**Rattus norvegicus Filamin-C (Flnc) [D3ZHA0]**

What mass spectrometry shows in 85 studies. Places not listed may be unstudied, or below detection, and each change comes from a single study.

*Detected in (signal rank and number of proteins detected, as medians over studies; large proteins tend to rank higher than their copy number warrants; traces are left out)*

• cardiomyocytes — #16 of 3000 (3 studies, 14 to 56)
• primitive heart tube — #43 of 7100 (1 study)
• cardiomyocyte-neuron co-culture — #26 of 2500 (1 study)
• colon — #34 of 1800 (1 study)
• skeletal muscle — #48 of 2600 (2 studies, 27 to 68)
• plantaris muscle — #33 of 1100 (1 study)
• left atrium — #110 of 5600 (1 study)
• right atrium — #110 of 5700 (1 study)
• Sertoli cells — #100 of 4400 (1 study)
• spleen — #79 of 2600 (1 study)
• gastrocnemius muscle — #43 of 400 (1 study)
• right ventricle — #140 of 3200 (2 studies, 98 to 190)
• muscle — #100 of 1400 (1 study)
• left ventricle — #200 of 5400 (1 study)
• bone marrow mesenchymal stromal cells — #240 of 7300 (1 study)
• heart ventricle — #140 of 2100 (1 study)
• lung — #230 of 5100 (3 studies, 120 to 820)
• tibialis anterior muscle — #99 of 640 (1 study)
• prostate — #260 of 3900 (1 study)
• heart — #200 of 2100 (14 studies, middle half 140 to 300)
• cardiac fibroblasts — #220 of 2800 (1 study)
• heart primordium — #380 of 7200 (1 study)
• biotube graft — #180 of 1600 (1 study)
• heart left ventricle — #270 of 3300 (5 studies, 17 to 330)
• atrial cardiomyocytes — #350 of 4400 (1 study)
• astrocytes — #270 of 2200 (2 studies, 95 to 440)
• ependymal cells — #210 of 1100 (1 study)
• R28 cells — #420 of 4200 (1 study)
• PC12 cells — #410 of 2700 (2 studies, 390 to 440)
• cerebrospinal fluid — #250 of 990 (1 study)
• NR8383 cells — #580 of 3700 (2 studies, 480 to 680)
• submandibular gland — #670 of 4700 (1 study)
• C6 cells — #380 of 1300 (1 study)
• neurointermediate lobe of pituitary — #960 of 7400 (2 studies, 760 to 1200)
• ovary — #560 of 2400 (1 study)
• NR8383 macrophages — #420 of 1300 (1 study)
• spinal cord — #930 of 5500 (4 studies, 710 to 1600)
• lateral septum — #800 of 3800 (1 study)
• kidney — #830 of 4000 (4 studies, 460 to 1100)
• trigeminal ganglion — #960 of 4800 (1 study)
• cochlea — #630 of 2000 (1 study)
• testis — #820 of 2900 (3 studies, 790 to 2200)
• hippocampus — #1500 of 6800 (4 studies, 990 to 2600)
• liver — #1000 of 2500 (6 studies, 740 to 2900)
• cortical neurons — #1400 of 4700 (1 study)
• urine — #1100 of 1900 (1 study)
• spermatocytes — #2000 of 4300 (1 study)
• brain — #2300 of 6100 (2 studies, 2100 to 2600)
• spermatids — #2000 of 4200 (1 study)
• cerebellum molecular layer — #2400 of 5100 (1 study)
• INS-1 832/13 cells — #1900 of 3200 (1 study)
• cerebellar white matter — #2700 of 4900 (1 study)
• cerebral cortex — #2400 of 3900 (1 study)
• frontal cortex — #4100 of 6700 (1 study)

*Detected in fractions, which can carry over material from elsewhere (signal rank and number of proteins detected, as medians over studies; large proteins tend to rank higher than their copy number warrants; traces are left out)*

• L6 myoblasts, membranes — #31 of 6200 (1 study)
• right ventricle, mitochondria — #71 of 2500 (1 study)
• precision-cut lung slices, culture medium — #30 of 220 (1 study)
• cardiomyocytes, membranes and myofilaments — #160 of 1500 (1 study)
• neonatal ventricular myocytes, culture medium — #110 of 620 (1 study)
• PC12 cells, culture medium — #320 of 1900 (1 study)

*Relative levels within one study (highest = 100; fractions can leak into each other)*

• skeletal muscle 100, heart 22, spleen 14, lung 6, down to brain 1
• skeletal muscle 100, lung 4, kidney 3, testis 1
• tumor cell spheroids 100, angiotumoroids 47, microvascular fragment spheroids 35

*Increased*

• hypoxia-ischemia with placebo vs sham surgery, in right brain hemisphere of postnatal day 7 Wistar rat pups: 16-fold (n=12)
• MCAO with 7 days reperfusion vs sham, in right cerebral cortex of adult rats: 1.8-fold (n=4)
• MCAO with 14 days reperfusion vs sham, in right cerebral cortex of adult rats: 2.3-fold (n=4)
• myocardial infarction vs sham operation, 15 days after operation, in heart tissue of rats: 1.8-fold (n=3)
• 15 days vs day of myocardial infarction, untreated, in heart tissue of rats: 1.7-fold (n=3)
• NHE6 knockout vs wild type, in hippocampus of young (1.5-month-old) male rats: 2.1-fold (n=7)
• NHE6 knockout vs wild type, in hippocampus of 8.5-month-old male rats: 2.8-fold (n=7)
• 1 day of differentiation vs undifferentiated myoblasts, in membrane-enriched fraction of rat L6 myoblast cell line differentiated into myotubes: 1.4-fold (n=3)
• 3 days of differentiation vs undifferentiated myoblasts, in membrane-enriched fraction of rat L6 myoblast cell line differentiated into myotubes: 2.2-fold (n=3)
• 7-day myotubes vs undifferentiated myoblasts, in membrane-enriched fraction of rat L6 myoblast cell line differentiated into myotubes: 2.7-fold (n=3)
• VAMP7 knockout vs wild type, in secreted proteins in the culture medium of rat PC12 cells: 3.5-fold (n=3)
• cryoapplication spinal cord injury site vs intact (15 h), in spinal cord of adult Sprague-Dawley rats: 2.3-fold (n=2)

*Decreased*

• angiotumoroid (tumor cells plus microvascular fragments) vs tumor cell spheroid, in angiotumoroids of primary rat breast tumor cells co-cultured with adipose-derived microvascular fragments in low-attachment culture vs spheroids of primary rat breast tumor cells grown in low-attachment culture: 2.1-fold (n=4)

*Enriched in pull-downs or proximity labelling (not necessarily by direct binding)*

• AKAP2 immunoprecipitation vs control IgG, in anti-AKAP2 immunoprecipitations from primary rat cardiac fibroblasts: quantified only in AKAP2 IP (n=3)
• PDE3A2-mCherry pull-down vs mCherry alone, in RFP-Trap pull-downs from neonatal rat ventricular myocytes: 2-fold (n=3)

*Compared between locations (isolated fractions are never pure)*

• C6 glioma cells vs astrocytes, in Rattus norvegicus: quantified only in Astrocytes alone (n=11)
• cardiac fibroblasts vs cardiomyocytes, in Rattus norvegicus: 3.6-fold lower (n=3)
• defect callus with scaffold vs contralateral bone, non-diabetic rats, 21 days, in femoral bone tissue of rats: 1.4-fold higher (n=4)
• liver vs brain, in Rattus norvegicus: 2.2-fold higher (n=8, technical repeats)
• skeletal muscle vs liver, both fresh frozen, in Rattus norvegicus: 33-fold higher (n=4)
• skeletal muscle vs heart, in Rattus norvegicus: 5.5-fold higher (n=8, technical repeats)
• leg muscle vs kidney, in Rattus norvegicus: 32-fold higher (n=4)
• testis vs kidney, in Rattus norvegicus: 2.5-fold lower (n=4)

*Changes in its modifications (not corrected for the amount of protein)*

• S2153 phosphorylation (D3ZHA0): hyperosmotic stress vs untreated, in differentiated rat L6 myotubes: 2.8-fold higher (n=3)
• S2234 phosphorylation (D3ZHA0): hyperosmotic stress vs untreated, in differentiated rat L6 myotubes: 2.8-fold higher (n=3)
• S2237 phosphorylation (D3ZHA0): aripiprazole vs untreated, in differentiated rat L6 myotubes: 1.8-fold lower (n=4)
• S2237 phosphorylation (D3ZHA0): thapsigargin vs untreated, in differentiated rat L6 myotubes: 2.2-fold higher (n=4)
• S2237 phosphorylation (D3ZHA0): hyperosmotic stress vs untreated, in differentiated rat L6 myotubes: 2.9-fold higher (n=3)
• S2625 phosphorylation (D3ZHA0): DNP vs untreated, in differentiated rat L6 myotubes: 6.1-fold higher (n=4)
• S2625 phosphorylation (D3ZHA0): aripiprazole vs untreated, in differentiated rat L6 myotubes: 4-fold higher (n=4)
• S2625 phosphorylation (D3ZHA0): AICAR and A-769662 vs untreated, in differentiated rat L6 myotubes: 2.7-fold higher (n=3)
• S2625 phosphorylation (D3ZHA0): TPA vs untreated, in differentiated rat L6 myotubes: 4.6-fold higher (n=3)
• S2625 phosphorylation (D3ZHA0): hyperosmotic stress vs untreated, in differentiated rat L6 myotubes: 3.8-fold higher (n=3)
• S2628 phosphorylation (D3ZHA0): hyperosmotic stress vs untreated, in differentiated rat L6 myotubes: 7.4-fold higher (n=3)
• S2633 phosphorylation (D3ZHA0): DNP vs untreated, in differentiated rat L6 myotubes: 2-fold higher (n=4)
• S2656 phosphorylation (D3ZHA0): aripiprazole vs untreated, in differentiated rat L6 myotubes: 1.6-fold lower (n=4)
• S2656 phosphorylation (D3ZHA0): thapsigargin vs untreated, in differentiated rat L6 myotubes: 2.1-fold higher (n=4)